## Polar metabolites of human red blood cells from COVID-19-negative individuals (positive ionization)

Red blood cells were collected from people who tested negative for SARS-CoV-2, who served as comparators in a hospital COVID-19 biobank. Metabolites in the aqueous phase of a chloroform/methanol extraction were measured by reversed-phase UHPLC-MS in positive ionization mode. Mature red cells lack nuclei and mitochondria, and their small-molecule content includes redox-defence compounds and amino acids taken up from plasma.

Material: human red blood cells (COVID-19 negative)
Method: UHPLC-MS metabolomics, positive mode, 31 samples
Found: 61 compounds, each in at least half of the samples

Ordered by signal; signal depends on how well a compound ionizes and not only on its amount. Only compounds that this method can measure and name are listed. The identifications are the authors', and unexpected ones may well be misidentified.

1. Creatine
2. Glutathione
3. Valine
4. Choline
5. Proline
6. Leucine
7. Carnitine
8. Creatinine
9. Nicotinamide
10. Tryptophan
11. Phenylalanine
12. Hypoxanthine
13. Acetylcholine
14. Alanine
15. Tyrosine
16. Picolinic acid
17. Spermidine
18. Glutathione disulfide
19. Spermine
20. 5-Oxoproline
21. Lysine
22. Glutamic acid
23. Glutamine
24. Adenine
25. Isoleucine
26. Threonine
27. Ornithine
28. Histidine
29. Methionine
30. Dimethylglycine
31. Cysteinylglycine
32. Aspartic acid
33. 5-Hydroxyisouric acid
34. GMP
35. Serine
36. Indole
37. Citrulline
38. Asparagine
39. gamma-Glutamylcysteine
40. Anthranilic acid
41. Epinephrine
42. gamma-Oxalocrotonic acid [found in 29 of 31]
43. Guanine
44. Guanidoacetic acid
45. Kynurenine
46. Carnosine
47. Arginine
48. N-Acetylornithine
49. S1P
50. 5-Hydroxyindoleacetic acid
51. Xanthine
52. Cysteine
53. Indole-3-acetaldehyde
54. S-Glutathionylcysteine [found in 29 of 31]
55. Putrescine
56. gamma-Glutamyl-gamma-aminobutyric acid
57. gamma-Glutamylalanine
58. Indole-3-acetic acid
59. Sphinganine 1-phosphate [found in 27 of 31]
60. 6-Hydroxykynurenic acid
61. Indoxyl [found in 30 of 31]

Creatine and glutathione lead the list. Glutathione is the red cell's main antioxidant, protecting haemoglobin and membranes from oxidative damage. Free amino acids and carnitine are also prominent.